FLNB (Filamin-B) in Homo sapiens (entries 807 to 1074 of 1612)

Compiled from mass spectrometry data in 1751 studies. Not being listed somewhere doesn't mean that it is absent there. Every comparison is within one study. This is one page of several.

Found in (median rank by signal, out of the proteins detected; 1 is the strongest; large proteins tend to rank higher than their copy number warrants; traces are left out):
- cerebellar cortex — rank 550 of 1100 (2 studies, 510 to 590)
- mature monocyte-derived dendritic cells (Homo sapiens with human herpesvirus 2) — rank 1000 of 3800 (1 study)
- OV81.2 cells — rank 1400 of 7200 (1 study)
- semen — rank 450 of 720 (1 study)
- abdominal aorta — rank 410 of 600 (1 study)
- mature monocyte-derived dendritic cells — rank 1000 of 3800 (1 study)
- medulla oblongata — rank 910 of 2900 (1 study)
- cartilage — rank 420 of 620 (1 study)
- vertebral bone marrow — rank 460 of 760 (1 study)
- vertebra bone marrow — rank 1200 of 5400 (1 study)
- perirhinal cortex — rank 1200 of 4900 (1 study)
- dorsolateral prefrontal cortex — rank 910 of 2800 (1 study)
- IMR-32 cells — rank 980 of 3200 (1 study)
- cardiac organoids — rank 1300 of 5200 (2 studies, 970 to 1600)
- inner annulus fibrosus — rank 550 of 970 (1 study)
- femoral artery — rank 1100 of 3600 (1 study)
- frontal lobe — rank 970 of 3000 (1 study)
- occipital artery — rank 1200 of 4200 (1 study)
- MEG-01 cells — rank 1500 of 7300 (2 studies, 1200 to 1900)
- type 1 skeletal muscle fibers — rank 780 of 1900 (1 study)
- outer annulus fibrosus — rank 700 of 1500 (1 study)
- intervertebral disc — rank 680 of 1400 (1 study)
- B cells — rank 980 of 2900 (3 studies, 100 to 1100)
- substantia nigra — rank 1300 of 5000 (2 studies)
- MM.1S cells — rank 1500 of 6800 (3 studies, 89 to 3800)
- monocyte-derived mature dendritic cells (Homo sapiens with Human alphaherpesvirus 2) — rank 1200 of 3900 (1 study)
- telencephalic organoids — rank 1500 of 5900 (1 study)
- imBMEP-A cells — rank 1100 of 3500 (1 study)
- brain — rank 1300 of 4500 (4 studies, 660 to 1900)
- cerebral cortex — rank 1400 of 5500 (4 studies, 1100 to 1900)
- saliva — rank 600 of 960 (2 studies, 520 to 690)
- microglia — rank 1700 of 7200 (1 study)
- HEK293A cells — rank 1300 of 4400 (1 study)
- dermal interstitial fluid — rank 700 of 1300 (1 study)
- glioblastoma tumor — rank 1100 of 3100 (1 study)
- myospheres — rank 980 of 2500 (1 study)
- mature scar — rank 740 of 1400 (1 study)
- monocyte-derived mature dendritic cells — rank 1200 of 3900 (1 study)
- diffuse intrinsic pontine glioma cells — rank 1000 of 2600 (1 study)
- MO3.13 cells — rank 900 of 2000 (3 studies, 800 to 1500)
- patient-derived glioblastoma cells — rank 1300 of 4100 (1 study)
- intervertebral disc (Homo sapiens with Mycobacterium tuberculosis) — rank 770 of 1400 (1 study)
- RD cells — rank 1800 of 7700 (2 studies, 630 to 3100)
- type 2 skeletal muscle fibers — rank 920 of 1900 (1 study)
- circulating osteoprogenitor cells — rank 1100 of 2900 (1 study)
- K029A cells — rank 1700 of 6600 (1 study)
- iPSC-derived dopaminergic neurons — rank 2000 of 8800 (1 study)
- macrophages — rank 1300 of 3600 (2 studies, 280 to 2300)
- CA1 region of hippocampus — rank 1600 of 5300 (1 study)
- frontal cortex — rank 1300 of 3700 (4 studies, 930 to 2100)
- SU-DIPGXIII cells — rank 1100 of 2600 (1 study)
- OMM2.3 cells — rank 1300 of 3300 (1 study)
- 451Lu cells — rank 1400 of 4000 (1 study)
- drain fluid — rank 820 of 1300 (1 study)
- premotor cortex — rank 1400 of 3700 (1 study)
- B-ALL cells — rank 980 of 1800 (1 study)
- iPSC-derived neural stem cells (Homo sapiens with Zika virus) — rank 900 of 1500 (1 study)
- left ventricle myocardium — rank 1200 of 2700 (2 studies, 1200 to 1300)
- iPSC-derived neural stem cells — rank 900 of 1500 (1 study)
- Ramos cells — rank 1800 of 5500 (4 studies, 870 to 2100)
- brainstem — rank 1500 of 4000 (1 study)
- iPSC-derived neural stem cells (Homo sapiens with Dengue virus) — rank 940 of 1500 (1 study)
- left atrial appendage — rank 1100 of 2200 (1 study)
- sputum — rank 1200 of 2200 (2 studies, 630 to 1700)
- cerebellum — rank 1500 of 3500 (2 studies, 1100 to 1800)
- CD4+ CAR-T cells — rank 1800 of 5100 (1 study)
- hematopoietic stem cells — rank 1500 of 3500 (1 study)
- right atrial appendage — rank 1600 of 3900 (1 study)
- low-density neutrophils — rank 1500 of 3200 (1 study)
- A2780 cells — rank 2300 of 7300 (3 studies, 440 to 2300)
- RPMI-8226 cells — rank 1900 of 4900 (3 studies, 790 to 2000)
- right ventricle myocardium — rank 1400 of 2600 (1 study)
- temporal cortex — rank 1900 of 4800 (2 studies, 1800 to 1900)
- activated CD4+ T cells — rank 1600 of 3400 (1 study)
- high-grade glioma — rank 1900 of 4600 (1 study)
- ventricular zone — rank 1500 of 2600 (1 study)
- occipital cortex — rank 1800 of 3800 (1 study)
- temporal lobe — rank 1800 of 3800 (1 study)
- induced regulatory T cells — rank 1700 of 3500 (1 study)
- OMM2.5 cells — rank 1700 of 3400 (1 study)
- iPSC-derived microglia — rank 2500 of 6700 (2 studies, 1900 to 3000)
- SK-N-BE(2)-C cells — rank 2300 of 4700 (1 study)
- double-positive cells — rank 2500 of 5800 (1 study)
- olfactory bulb — rank 1900 of 3300 (1 study)
- neutrophils — rank 1900 of 2900 (3 studies, 400 to 3400)
- OV231 cells — rank 3000 of 7200 (1 study)
- CD8+ CAR-T cells — rank 2900 of 6400 (1 study)
- HMy2.C1R cells — rank 3300 of 7700 (1 study)
- Purkinje cells — rank 2300 of 3400 (1 study)
- SaOS-2 cells — rank 3400 of 7000 (1 study)
- OKF6/TERT1 cells — rank 2600 of 4100 (1 study)
- neurons — rank 3200 of 5800 (1 study)
- cultured adipocytes — rank 3600 of 6000 (1 study)
- LP-1 cells — rank 4500 of 8100 (1 study)
- OPM-2 cells — rank 5000 of 8100 (1 study)

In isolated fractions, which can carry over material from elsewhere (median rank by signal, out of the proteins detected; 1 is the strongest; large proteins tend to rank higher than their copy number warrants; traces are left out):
- MDA-MB-231 cells, sheddome supernatant — rank 1 of 2100 (1 study)
- H1703 cells, culture medium — rank 1 of 1100 (1 study)
- H1650 cells, culture medium — rank 1 of 730 (1 study)
- HPDE cells, culture medium — rank 3 of 2000 (1 study)
- HNSCC cell lines, culture medium — rank 4 of 3000 (1 study)
- NCI-H358 cells in decellularized lung scaffold, extracellular matrix extract (Homo sapiens with Rattus norvegicus) — rank 4 of 3000 (1 study)
- colorectal cancer cell lines, culture medium — rank 5 of 4100 (1 study)
- Huh7 cells, culture medium — rank 3 of 1400 (1 study)
- pancreatic cancer cell lines, culture medium — rank 4 of 2900 (2 studies, 2 to 7)
- lung cancer cell lines, culture medium — rank 6 of 4100 (1 study)
- AsPC-1 cells, culture medium — rank 4 of 1300 (1 study)
- H2228 cells, culture medium — rank 4 of 1300 (1 study)
- lung microvascular endothelial cells, culture medium — rank 2 of 300 (1 study)
- gastric mucus, mucus — rank 4 of 970 (1 study)
- KM12L4a cells, culture medium — rank 7 of 2700 (1 study)
- pancreatic cancer cell lines, cell surface — rank 9 of 3600 (1 study)
- PNT2 cells, membranes — rank 9 of 3000 (1 study)
- DiFi cells, supermeres — rank 7 of 1100 (2 studies, 4 to 10)
- HUVEC, culture medium — rank 12 of 3100 (1 study)
- MDA-MB-231 cells, culture medium — rank 12 of 2700 (3 studies, 7 to 90)
- HBEC34-KT cells, culture medium — rank 9 of 1400 (1 study)
- DiFi cells, extracellular nanoparticles — rank 9 of 1300 (1 study)
- PANC-1 cells, culture medium — rank 10 of 1600 (3 studies, 7 to 99)
- Huh7 cells, cytoplasm — rank 20 of 5700 (1 study)
- keratinocytes, integrin adhesion complexes — rank 12 of 1500 (1 study)
- cancer-associated fibroblasts, culture medium — rank 21 of 4100 (1 study)
- LS1034 cells, culture medium — rank 25 of 5700 (1 study)
- LoVo cells, extracellular vesicles — rank 15 of 2000 (1 study)
- U2OS cells, microtubule-enriched residue — rank 19 of 2800 (1 study)
- pancreatic cancer cell lines, nucleus — rank 21 of 2800 (1 study)
- HUVEC, extracellular matrix deposit — rank 17 of 1700 (1 study)
- pancreatic ductal adenocarcinoma cells, secretome — rank 24 of 3100 (1 study)
- PANC-1 cells, extracellular vesicles — rank 24 of 2500 (1 study)
- H522 cells, culture medium — rank 17 of 1300 (1 study)
- SUIT-2 cells, culture medium — rank 21 of 1900 (1 study)
- glioblastoma cells, culture medium — rank 24 of 2300 (2 studies, 12 to 36)
- LoVo cells, culture medium — rank 23 of 2100 (1 study)
- PC-3 cells, extracellular vesicles — rank 24 of 2300 (2 studies, 19 to 29)
- brain microvascular endothelial cells, extracellular vesicles — rank 21 of 1500 (3 studies, 14 to 84)
- Caco-2 cells, membranes — rank 28 of 2600 (1 study)
- nasal epithelial cells, mucus — rank 35 of 4000 (1 study)
- HBEC3-KT cells, culture medium — rank 12 of 460 (1 study)
- trophectoderm stem cells, nanovesicles — rank 26 of 2100 (1 study)
- SW1573 cells, culture medium — rank 20 of 970 (1 study)
- MCF-12F cells, mitochondria — rank 30 of 2100 (1 study)
- fibroblasts, cytosol — rank 53 of 6100 (1 study)
- bronchial epithelial cells, mucus — rank 44 of 4000 (1 study)
- bone marrow mesenchymal stromal cells, culture medium — rank 31 of 1900 (1 study)
- stem cells from human exfoliated deciduous teeth, culture medium — rank 33 of 2100 (1 study)
- MIA PaCa-2 cells, soluble fraction — rank 33 of 2000 (1 study)
- MDA-MB-468 cells, culture medium — rank 37 of 2400 (1 study)
- amniotic epithelial cells, culture medium — rank 23 of 890 (1 study)
- fibroblasts, cytosol (Homo sapiens with Murine respirovirus) — rank 61 of 5900 (1 study)
- HEK293T cells, FUS droplets — rank 41 of 2400 (1 study)
- endometrial stromal cells, culture medium — rank 21 of 620 (1 study)
- dental pulp stem cells, culture medium — rank 41 of 2300 (1 study)
- engineered vascular tissue, soluble extract — rank 78 of 8100 (1 study)
- endothelial cells, soluble fraction — rank 20 of 530 (1 study)
- OE21 cells, culture medium — rank 32 of 1200 (1 study)
- LN-308 cells, culture medium — rank 30 of 1100 (1 study)
- MCF-7 cells, extracellular vesicles — rank 43 of 2100 (3 studies, 3 to 110)
- LNCaP cells, extracellular vesicles — rank 59 of 3800 (1 study)
- cancer-associated myofibroblasts, culture medium — rank 31 of 1000 (1 study)
- H1975 cells, culture medium — rank 30 of 920 (2 studies, 3 to 56)
- SH-SY5Y cells, mitochondria — rank 54 of 3000 (1 study)
- Caco-2 cells, extracellular vesicles — rank 41 of 1700 (1 study)
- RKO cells, culture medium — rank 48 of 2200 (1 study)
- BJ fibroblasts, protein aggregates — rank 40 of 1500 (1 study)
- SW480 cells, extracellular vesicles — rank 42 of 1600 (2 studies, 40 to 45)
- HT-29 cells, culture medium — rank 49 of 2200 (1 study)
- PC-9 cells, culture medium — rank 11 of 110 (1 study)
- MHCC97L cells, extracellular vesicles — rank 41 of 1500 (1 study)
- A549 cells, culture medium — rank 58 of 2900 (2 studies, 6 to 110)
- trophectoderm stem cells, cell surface — rank 35 of 1000 (1 study)
- MIA PaCa-2 cells, culture medium — rank 56 of 2500 (3 studies, 30 to 78)
- trophectoderm stem cells, extracellular vesicles — rank 53 of 2300 (1 study)
- bone marrow mesenchymal stem cells, culture medium — rank 33 of 870 (1 study)
- BxPC-3 cells, culture medium — rank 57 of 2600 (1 study)
- COLO 205 cells, extracellular vesicles — rank 52 of 2100 (1 study)
- Capan-2 cells, culture medium — rank 27 of 560 (1 study)
- fibroblasts, nucleus — rank 93 of 6600 (1 study)
- liver, low-speed pellet — rank 70 of 3600 (1 study)
- kidney organoids, cell surface — rank 22 of 350 (1 study)
- JEG-3 cells, extracellular vesicles (Homo sapiens with Zika virus) — rank 48 of 1600 (1 study)
- vascular smooth muscle cells, extracellular matrix — rank 26 of 480 (1 study)
- fibroblasts, nucleus (Homo sapiens with Murine respirovirus) — rank 98 of 6600 (1 study)
- K562 cells, NP-40-soluble fraction — rank 89 of 5400 (1 study)
- prostate cancer cells, culture medium — rank 74 of 3600 (2 studies, 51 to 96)
- HT-29 cells, extracellular vesicles — rank 60 of 2300 (1 study)
- spinal cord, synaptoneurosomes — rank 93 of 5500 (1 study)
- podocytes, integrin adhesion complexes — rank 21 of 280 (1 study)
- HCT116 cells, cytoplasm — rank 70 of 3000 (2 studies, 62 to 77)
- MHCCLM3 cells, extracellular vesicles — rank 50 of 1500 (1 study)
- WI-26 fibroblasts, culture medium — rank 59 of 2000 (1 study)
- Jurkat cells, extracellular vesicles — rank 74 of 3100 (2 studies, 23 to 130)
- pancreatic cancer cells, culture medium — rank 49 of 1300 (1 study)
- SK-BR-3 cells, membranes — rank 67 of 2500 (1 study)
- PC-3 cells, membranes — rank 92 of 4600 (1 study)
- iPSC-derived astrocytes, extracellular vesicles (Homo sapiens with JC polyomavirus) — rank 82 of 3600 (1 study)
- HT-1197 cells, amyloid fraction — rank 53 of 1500 (1 study)
- apoptotic bodies, extracellular vesicles — rank 67 of 2200 (1 study)
- HCA2 fibroblasts, cytosol — rank 25 of 300 (1 study)
- MDA-MB-231 cells, cytosol — rank 99 of 4200 (1 study)
- DOK cells, migrasomes — rank 74 of 2300 (1 study)
- A549 cells, early endosomes (Homo sapiens with Influenza A virus) — rank 140 of 7400 (1 study)
- N/TERT keratinocytes, cell surface — rank 87 of 2800 (1 study)
- placenta, extracellular matrix — rank 54 of 1100 (1 study)
- 1411H cells, culture medium — rank 52 of 990 (1 study)
- H1299 cells, extracellular vesicles — rank 42 of 640 (1 study)
- HEK293 cells, soluble fraction — rank 110 of 4300 (1 study)
- RPE1 cells, chromatin — rank 110 of 4600 (1 study)
- RPE1 cells, DNA-protein cross-links — rank 81 of 2200 (1 study)
- Jurkat cells, SMA-resistant membranes — rank 67 of 1500 (1 study)
- breast cancer bone metastatic cells, Dact1 condensates — rank 57 of 1100 (1 study)
- pancreatic cancer stem cells, culture medium — rank 65 of 1400 (1 study)
- iPSC-derived astrocytes, extracellular vesicles — rank 110 of 3600 (1 study)
- brain microvascular endothelial cells, culture medium — rank 75 of 1700 (1 study)
- metastatic melanoma tissue, extracellular vesicles — rank 140 of 6000 (1 study)
- breast, extracellular matrix — rank 43 of 540 (1 study)
- JEG-3 cells, extracellular vesicles — rank 75 of 1600 (1 study)
- brain microvascular endothelial cells, extracellular vesicles (Homo sapiens with Escherichia coli) — rank 65 of 1200 (1 study)
- seminal plasma, extracellular vesicles — rank 90 of 2200 (1 study)
- BEAS-2B cells, nucleus — rank 120 of 3600 (1 study)
- naive pluripotent stem cells, chromatin — rank 150 of 5600 (1 study)
- MCF7 cells, membrane and organelle fraction — rank 84 of 1800 (1 study)
- COLO 205 cells, culture medium — rank 94 of 2200 (1 study)
- iPSC-derived astrocytes, culture medium — rank 110 of 3100 (1 study)
- skin, cellular extract — rank 78 of 1500 (1 study)
- U2OS cells, nucleus — rank 81 of 1600 (1 study)
- fibroblasts, organelles (Homo sapiens with Murine respirovirus) — rank 170 of 6700 (1 study)
- A549 cells, nucleus — rank 81 of 1500 (1 study)
- induced pluripotent stem cells, culture medium — rank 83 of 1600 (1 study)
- bronchial epithelial cells, apical secretome — rank 47 of 500 (1 study)
- dermis, salt-extractable matrix — rank 53 of 640 (1 study)
- 16HBE14o- cells, extracellular vesicles — rank 61 of 830 (1 study)
- HIPEC cells, extracellular vesicles — rank 100 of 2200 (1 study)
- HIPEC cells, extracellular vesicles (Homo sapiens with Human betaherpesvirus 5) — rank 100 of 2300 (1 study)
- MDA-MB-231 cells, perchloric acid-soluble fraction — rank 50 of 540 (1 study)
- engineered vascular tissue, ECM-enriched extract (guanidine) — rank 190 of 7800 (1 study)
- NCI-H358 tumoroids, extracellular matrix extract — rank 110 of 2500 (1 study)
- HCC4006 cells, culture medium — rank 63 of 850 (1 study)
- mesenchymal stem cells, culture medium — rank 67 of 950 (1 study)
- cerebral cortex, microvessels — rank 170 of 6100 (1 study)
- breast cancer cell lines, culture medium — rank 84 of 1500 (1 study)
- brain microvessels, microvessels — rank 91 of 1600 (1 study)
- HCC4011 cells, culture medium — rank 66 of 850 (1 study)
- HaCaT cells, culture medium — rank 79 of 1100 (3 studies, 33 to 130)
- retinal pigment epithelium, mitochondria-enriched fraction — rank 160 of 4100 (1 study)
- pancreatic stellate cells, culture medium — rank 110 of 2100 (1 study)
- keratinocytes, culture medium — rank 92 of 1400 (2 studies, 26 to 160)
- ASC52telo cells, extracellular vesicles — rank 150 of 3700 (1 study)
- Caco-2 cells, culture medium — rank 120 of 2100 (2 studies, 51 to 180)
- blood vessel organoids, secretome — rank 57 of 510 (1 study)
- Huh7 cells, nucleus — rank 170 of 4200 (1 study)
- 16HBE14o- cells, microvesicles — rank 160 of 3800 (1 study)
- HS-5 cells, culture medium — rank 120 of 1900 (1 study)
- 16HBE14o- cells, microvesicles (Homo sapiens with Mycobacteroides abscessus) — rank 180 of 4500 (1 study)
- umbilical vein endothelial cells, mitochondria — rank 150 of 2900 (1 study)
- HCT116 cells, extracellular vesicles — rank 120 of 1800 (1 study)
- HPDE H6c7 cells, culture medium — rank 62 of 510 (1 study)
- OVCAR-8 cells, cell surface — rank 100 of 1300 (1 study)
- A549 cells, cytosol (Homo sapiens with Influenza A virus) — rank 43 of 240 (1 study)
- H3255 cells, culture medium — rank 81 of 840 (1 study)
- skin, soluble ECM extract — rank 74 of 700 (1 study)
- MDA-MB-231 cells, mitochondria — rank 130 of 2100 (1 study)
- fibroblasts, organelles — rank 230 of 6700 (1 study)
- SW480 cells, culture medium — rank 170 of 3700 (2 studies, 58 to 290)
- kidney organoids, cellular fraction — rank 190 of 4100 (1 study)
- fibroblasts, culture medium — rank 92 of 970 (2 studies, 92 to 93)
- MCF7 cells, cytosol — rank 85 of 810 (1 study)
- MRC-5 cells, membranes — rank 89 of 870 (1 study)
- MDA-MB-231 cells, extracellular vesicles — rank 130 of 1800 (7 studies, 100 to 340)
- T cells, extracellular vesicles — rank 72 of 560 (1 study)